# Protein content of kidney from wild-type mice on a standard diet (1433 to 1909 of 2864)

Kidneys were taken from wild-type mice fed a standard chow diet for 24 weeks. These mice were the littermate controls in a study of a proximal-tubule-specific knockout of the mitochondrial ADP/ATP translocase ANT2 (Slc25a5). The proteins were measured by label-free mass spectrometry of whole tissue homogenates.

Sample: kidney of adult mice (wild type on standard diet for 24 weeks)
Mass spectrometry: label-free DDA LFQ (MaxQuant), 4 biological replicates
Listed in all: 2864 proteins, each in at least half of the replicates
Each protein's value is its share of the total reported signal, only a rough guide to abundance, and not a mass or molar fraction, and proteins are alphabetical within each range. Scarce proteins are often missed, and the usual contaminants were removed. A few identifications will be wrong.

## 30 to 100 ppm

| gene | accession |
| --- | --- |
| Aacs | Q9D2R0 |
| Abcb7 | Q61102 |
| Abcc2 | Q8VI47 |
| Abce1 | P61222 |
| Acnat1 | A2AKK5 |
| Acyp1 | P56376 |
| Acyp2 | P56375 |
| Adam10 | O35598 |
| Adrm1 | Q9JKV1 |
| Adsl | P54822 |
| Agl | A0A0G2JGI9 |
| Agpat3 | Q9D517 |
| Aimp1 | P31230 |
| Akr1c19 | G3X9Y6 |
| Aldh1a7 | O35945 |
| Amdhd2 | Q8JZV7 |
| Amn | Q99JB7 |
| Ank1 | Q02357 |
| Anp32b | Q9EST5 |
| Anxa11 | P97384 |
| Anxa13 | Q99JG3 |
| Anxa3 | O35639 |
| Ap1m1 | P35585 |
| Ap2s1 | P62743 |
| Ap3d1 | O54774 |
| Apex1 | P28352 |
| Apoe | P08226 |
| Arf5 | P84084 |
| Arf6 | P62331 |
| Arfip1 | G5E8V9 |
| Arhgdib | Q61599 |
| Arl1 | P61211 |
| Arl3 | Q9WUL7 |
| Armc1 | Q9D7A8 |
| Arpc5l | Q9D898 |
| Atad1 | Q9D5T0 |
| Atic | Q9CWJ9 |
| Atl3 | Q91YH5 |
| Atp1b3 | P97370 |
| Atp5if1 | O35143 |
| Bckdk | O55028 |
| Bola2 | Q8BGS2 |
| Bola3 | Q8CEI1 |
| Bpgm | P15327 |
| C2cd2l | Q80X80 |
| Ca14 | Q9WVT6 |
| Ca4 | Q64444 |
| Capn1 | O35350 |
| Capza1 | P47753 |
| Ccdc22 | Q9JIG7 |
| Ccdc90b | Q8C3X2 |
| Cers2 | Q924Z4 |
| Ces1 | Q8VCC2 |
| Cfb | P04186 |
| Cfl2 | P45591 |
| Chchd6 | Q91VN4 |
| Chordc1 | Q9D1P4 |
| Chp1 | P61022 |
| Chpt1 | Q8C025 |
| Clptm1 | Q8VBZ3 |
| Clpx | Q9JHS4 |
| Cluh | Q5SW19 |
| Cmc1 | Q9CPZ8 |
| Cmpk2 | Q3U5Q7 |
| Cnbp | P53996 |
| Cnn2 | Q08093 |
| Coa3 | Q9D2R6 |
| Coa7 | Q921H9 |
| Col15a1 | O35206 |
| Commd5 | Q8R395 |
| Cope | O89079 |
| Cops4 | O88544 |
| Coq3 | Q8BMS4 |
| Coq6 | Q8R1S0 |
| Coq7 | P97478 |
| Coro1a | O89053 |
| Coro7 | Q9D2V7 |
| Cox17 | P56394 |
| Cox20 | Q9D7J4 |
| Cp | Q61147 |
| Cpm | Q80V42 |
| Cpne1 | Q8C166 |
| Cpne3 | Q8BT60 |
| Cpt1b | Q924X2 |
| Crkl | P47941 |
| Csnk2a1 | Q60737 |
| Ctsl | P06797 |
| Cuta | Q9CQ89 |
| Cyfip1 | Q7TMB8 |
| Cyp2d9 | P11714 |
| Cyp51a1 | Q8K0C4 |
| Czib | Q8BHG2 |
| Dap3 | Q9ER88 |
| Dazap1 | Q9JII5 |
| Dbnl | Q62418 |
| Dctn1 | O08788 |
| Ddah2 | Q99LD8 |
| Ddc | O88533 |
| Ddx17 | Q501J6 |
| Ddx6 | P54823 |
| Des | P31001 |
| Dhdh | Q9DBB8 |
| Dhrs7b | Q99J47 |
| Dhx15 | O35286 |
| Dmtn | Q9WV69 |
| Dmxl2 | Q8BPN8 |
| Dnajb11 | Q99KV1 |
| Dnajc11 | Q5U458 |
| Dnajc12 | Q9R022 |
| Dnajc3 | Q91YW3 |
| Dnm2 | P39054 |
| Dpp3 | Q99KK7 |
| Dpp4 | P28843 |
| Dync1i2 | O88487 |
| Dynll1 | P63168 |
| Echdc1 | Q9D9V3 |
| Eea1 | Q8BL66 |
| Eftud2 | O08810 |
| Eif2a | Q8BJW6 |
| Eif2s2 | Q99L45 |
| Eif3e | P60229 |
| Eif3g | Q9Z1D1 |
| Eif3j1/Eif3j2 | Q3UGC7 |
| Eif3k | Q9DBZ5 |
| Eif3l | Q8QZY1 |
| Eif3m | Q99JX4 |
| Eif4e | P63073 |
| Eif5 | P59325 |
| Eif6 | O55135 |
| Endog | O08600 |
| Epb41l1 | Q9Z2H5 |
| Ephx1 | Q9D379 |
| Ergic1 | Q9DC16 |
| Esyt1 | Q3U7R1 |
| Etf1 | Q8BWY3 |
| F11r | O88792 |
| Faah | O08914 |
| Faf2 | Q3TDN2 |
| Fam136a | Q9CR98 |
| Fam162a | Q9D6U8 |
| Farp1 | F8VPU2 |
| Farsb | Q9WUA2 |
| Fbl | P35550 |
| Fdxr | Q61578 |
| Fhit | O89106 |
| Fhl2 | O70433 |
| Flot1 | O08917 |
| Fmo4 | Q8VHG0 |
| G3bp2 | P97379 |
| G6pdx | Q00612 |
| Galns | Q571E4 |
| Gamt | O35969 |
| Gars1 | Q9CZD3 |
| Gatd1 | Q8BFQ8 |
| Gcn1 | E9PVA8 |
| Get3 | O54984 |
| Gfer | P56213 |
| Ggct | Q9D7X8 |
| Gldc | Q91W43 |
| Gmps | Q3THK7 |
| Gna13 | P27601 |
| Gnaq | P21279 |
| Gorasp2 | Q99JX3 |
| Gpd1l | Q3ULJ0 |
| Grsf1 | Q8C5Q4 |
| Gspt1 | Q8R050 |
| Gsto1 | O09131 |
| Guca2b | O09051 |
| Gucy1b1 | O54865 |
| H2-D1/H2-L | P01899 |
| H2-K1 | P01901 |
| H2-Q10 | P01898 |
| Hars1 | Q61035 |
| Hdac1 | O09106 |
| Hmox2 | O70252 |
| Hnrnpa0 | Q9CX86 |
| Hnrnpll | Q921F4 |
| Hnrnpr | Q8VHM5 |
| Hpcal1 | P62748 |
| Hprt1 | P00493 |
| Hscb | Q8K3A0 |
| Hsd3b9 | E9Q007 |
| Iba57 | Q8CAK1 |
| Ighg1 | P01868 |
| Ilvbl | Q8BU33 |
| Impdh2 | P24547 |
| Ipo5 | Q8BKC5 |
| Irgm1 | Q60766 |
| Itga1 | Q3V3R4 |
| Itga3 | Q62470 |
| Itih2 | Q61703 |
| Itih4 | A6X935 |
| Itpa | Q9D892 |
| Kars1 | Q99MN1 |
| Khdrbs1 | Q60749 |
| Kif5b | Q61768 |
| Krt7 | Q9DCV7 |
| Lamp2 | P17047 |
| Lamtor1 | Q9CQ22 |
| Lamtor3 | O88653 |
| Lars2 | Q8VDC0 |
| Lipa | Q9Z0M5 |
| Lman1 | Q9D0F3 |
| Lmnb2 | P21619 |
| Lmo7 | E9PYF4 |
| Lrba | Q9ESE1 |
| Lrg1 | Q91XL1 |
| Lsm2 | O35900 |
| Luc7l2 | Q7TNC4 |
| Lum | P51885 |
| Ly6a | P05533 |
| Lyrm4 | Q8K215 |
| Macf1 | Q9QXZ0 |
| Macrod1 | Q922B1 |
| Macroh2a2 | Q8CCK0 |
| Maip1 | Q8BHE8 |
| Map2k2 | Q63932 |
| Map4 | P27546 |
| Mapk1 | P63085 |
| Mapre1 | Q61166 |
| Mars1 | Q68FL6 |
| Mat2b | Q99LB6 |
| Mcur1 | Q9CXD6 |
| Metap1 | Q8BP48 |
| Metap2 | O08663 |
| Mettl27 | Q8BGM4 |
| Mgam | A0A571BF69 |
| Mgst1 | Q91VS7 |
| Mindy1 | Q76LS9 |
| Mogs | Q80UM7 |
| Mpv17 | P19258 |
| Mri1 | Q9CQT1 |
| Mrpl23 | O35972 |
| Mrpl40 | Q9Z2Q5 |
| Mrpl43 | Q99N89 |
| Mrps31 | Q61733 |
| Mrps35 | Q8BJZ4 |
| Mrps5 | Q99N87 |
| Mrps9 | Q9D7N3 |
| Mrrf | Q9D6S7 |
| Msrb2 | Q78J03 |
| Mtatp6 | P00848 |
| Mtdh | Q80WJ7 |
| Mydgf | Q9CPT4 |
| Myg1 | Q9JK81 |
| Myo18a | Q9JMH9 |
| Myo1d | Q5SYD0 |
| Myo5b | P21271 |
| Myo7b | Q99MZ6 |
| Nap1l4 | Q78ZA7 |
| Nat8f1 | Q9JIZ0 |
| Nckap1 | P28660 |
| Ncln | Q8VCM8 |
| Necap2 | Q9D1J1 |
| Nedd4 | P46935 |
| Nid2 | O88322 |
| Nln | Q91YP2 |
| Nme3 | Q9WV85 |
| Nmnat3 | Q99JR6 |
| Nmt1 | O70310 |
| Nomo1 | Q6GQT9 |
| Nploc4 | P60670 |
| Nt5c | Q9JM14 |
| Nt5c2 | Q3V1L4 |
| Nt5e | Q61503 |
| Nudt12 | Q9DCN1 |
| Nudt2 | P56380 |
| Nup153 | E9Q3G8 |
| Ociad1 | Q9CRD0 |
| Ola1 | Q9CZ30 |
| Opa3 | Q505D7 |
| Oxnad1 | Q8VE38 |
| Oxsm | Q9D404 |
| P01645 | P01645 |
| P06330 | P06330 |
| Pabpn1 | Q8CCS6 |
| Pak2/Pak3 | Q8CIN4 |
| Pakap | O54931 |
| Palld | Q9ET54 |
| Palm | Q9Z0P4 |
| Pals2 | Q9JLB0 |
| Pam16 | Q9CQV1 |
| Parva | Q9EPC1 |
| Pcmt1 | P23506 |
| Pcyox1 | Q9CQF9 |
| Pcyt1a/Pcyt1b | P49586 |
| Pdcd10 | Q8VE70 |
| Pdcd5 | P56812 |
| Pdk2 | Q9JK42 |
| Pdk3 | Q922H2 |
| Pfdn1 | Q9CWM4 |
| Pfdn2 | O70591 |
| Pfdn5 | Q9WU28 |
| Pfkl | P12382 |
| Pfkp | Q9WUA3 |
| Pgpep1 | Q9ESW8 |
| Phpt1 | Q9DAK9 |
| Phyh | O35386 |
| Phyhd1 | Q9DB26 |
| Pip4k2c | Q91XU3 |
| Plscr2 | Q9DCW2 |
| Plxdc2 | Q9DC11 |
| Plxnb2 | B2RXS4 |
| Pmm2 | Q9Z2M7 |
| Pnpla8 | Q8K1N1 |
| Pnpo | Q91XF0 |
| Poldip2 | Q91VA6 |
| Ppa1 | Q9D819 |
| Ppcs | Q8VDG5 |
| Ppm1a | P49443 |
| Ppm1b | P36993 |
| Ppp1r7 | Q3UM45 |
| Ppt1 | O88531 |
| Prelp | Q9JK53 |
| Prep | Q9QUR6 |
| Prmt1 | Q9JIF0 |
| Prpf8 | Q99PV0 |
| Prune1 | Q8BIW1 |
| Psmb7 | P70195 |
| Psmd5 | Q8BJY1 |
| Psmd7 | P26516 |
| Psmd8 | Q9CX56 |
| Ptbp3 | Q8BHD7 |
| Ptcd3 | Q14C51 |
| Ptges2 | Q8BWM0 |
| Ptprk | P35822 |
| Pts | Q9R1Z7 |
| Purb | O35295 |
| Pygb | Q8CI94 |
| Rab11fip3 | Q8CHD8 |
| Rab21 | P35282 |
| Rab5b | P61021 |
| Rab8a | P55258 |
| Rars1 | Q9D0I9 |
| Rbbp4 | Q60972 |
| Rbm47 | Q91WT8 |
| Rbp1 | Q00915 |
| Rbpms2 | Q8VC52 |
| Rcc1 | Q8VE37 |
| Rdh13 | Q8CEE7 |
| Reep6 | Q9JM62 |
| Rhog | P84096 |
| Rhot1 | Q8BG51 |
| Rhot2 | Q8JZN7 |
| Rmdn1 | Q9DCV4 |
| Rmdn3 | Q3UJU9 |
| Rnpep | Q8VCT3 |
| Rpl13 | P47963 |
| Rpl17 | Q9CPR4 |
| Rpl3 | P27659 |
| Rpl37a | P61514 |
| Rpl7 | P14148 |
| Rps13 | P62301 |
| Rps15 | P62843 |
| Rps16 | P14131 |
| Rps23 | P62267 |
| Rps29 | P62274 |
| Ruvbl1 | P60122 |
| S100a10 | P08207 |
| Samd9l | Q69Z37 |
| Samhd1 | Q60710 |
| Scamp1 | Q8K021 |
| Scamp3 | O35609 |
| Scly | Q9JLI6 |
| Sec22b | O08547 |
| Sec23a | Q01405 |
| Sec23b | Q9D662 |
| Sec24a | Q3U2P1 |
| Sec24c | G3X972 |
| Sec61a1 | P61620 |
| Septin9 | Q80UG5 |
| Serhl | Q9EPB5 |
| Serpinc1 | P32261 |
| Sf3b5 | Q923D4 |
| Sf3b6 | P59708 |
| Sgk2 | Q9QZS5 |
| Sh3bgrl2 | Q8BG73 |
| Sirt2 | Q8VDQ8 |
| Slc12a7 | Q9WVL3 |
| Slc25a17 | O70579 |
| Slc37a4 | A0A1L1SUI3 |
| Slc43a2 | Q8CGA3 |
| Slc5a1 | Q8C3K6 |
| Slc5a11 | Q8K0E3 |
| Slc6a18 | O88576 |
| Slc9a3 | G3X939 |
| Slco1a6 | Q99J94 |
| Slirp | Q9D8T7 |
| Smap1 | Q91VZ6 |
| Snrpa | Q62189 |
| Snrpd1 | P62315 |
| Snrpd2 | P62317 |
| Snrpf | P62307 |
| Snrpn/Snrpb | P63163 |
| Snx12 | O70493 |
| Snx5 | Q9D8U8 |
| Sod3 | O09164 |
| Sorbs2 | Q3UTJ2 |
| Sorbs3 | Q9R1Z8 |
| Spcs1 | Q9D958 |
| Spcs2 | Q9CYN2 |
| Spryd4 | Q91WK1 |
| Sptbn2 | Q68FG2 |
| Srp68 | Q8BMA6 |
| Srp72 | F8VQC1 |
| Srsf1 | Q6PDM2 |
| Srsf10 | Q9R0U0 |
| Ssr1 | Q9CY50 |
| Stard5 | Q9EPQ7 |
| Stat1 | P42225 |
| Stk24 | Q99KH8 |
| Stk25 | Q9Z2W1 |
| Strap | Q9Z1Z2 |
| Stt3a | P46978 |
| Stx12 | Q9ER00 |
| Stxbp2 | Q64324 |
| Taco1 | Q8K0Z7 |
| Tango2 | P54797 |
| Tars1 | Q9D0R2 |
| Tbcel | Q8C5W3 |
| Tcea1 | P10711 |
| Them7 | Q9DCP4 |
| Thrap3 | Q569Z6 |
| Timm10 | P62073 |
| Timm17b | Q9Z0V7 |
| Timm23 | Q9WTQ8 |
| Timm8b | P62077 |
| Tm9sf2 | P58021 |
| Tm9sf3 | Q9ET30 |
| Tmed4 | Q8R1V4 |
| Tmem11 | Q8BK08 |
| Tmem254 | P0DN89 |
| Tmigd1 | Q9D7L8 |
| Tmx1 | Q8VBT0 |
| Tnfaip8 | Q921Z5 |
| Tnks1bp1 | P58871 |
| Tnpo1 | Q8BFY9 |
| Tom1 | O88746 |
| Tom1l2 | Q5SRX1 |
| Tpm2 | P58774 |
| Tpr | F6ZDS4 |
| Treh | Q9JLT2 |
| Triap1 | Q9D8Z2 |
| Trim28 | Q62318 |
| Trip6 | Q9Z1Y4 |
| Trmt112 | Q9DCG9 |
| Tsn | Q62348 |
| Tspan9 | Q8BJU2 |
| Ttc36 | Q8VBW8 |
| Txnrd2 | Q9JLT4 |
| U2af2 | P26369 |
| Uap1 | Q91YN5 |
| Ube2k | P61087 |
| Ube2v1 | Q9CZY3 |
| Ubqln1 | Q8R317 |
| Uchl3/Uchl4 | Q9JKB1 |
| Ufm1 | P61961 |
| Uggt1 | Q6P5E4 |
| Umps | P13439 |
| Upf1 | Q9EPU0 |
| Urod | P70697 |
| Ush1c | Q9ES64 |
| Usp14 | Q9JMA1 |
| Vill | Q91YD6 |
| Vnn1 | Q9Z0K8 |
| Vps51 | Q3UVL4 |
| Vta1 | Q9CR26 |
| Vwa5a | Q99KC8 |
| Wars1 | P32921 |
| Wdfy1 | E9Q4P1 |
| Wdr77 | Q99J09 |
| Xpo7 | Q9EPK7 |
| Yars1 | Q91WQ3 |
| Yars2 | Q8BYL4 |
| Ykt6 | Q9CQW1 |
| Zbtb20 | Q8K0L9 |
| Zmpste24 | Q80W54 |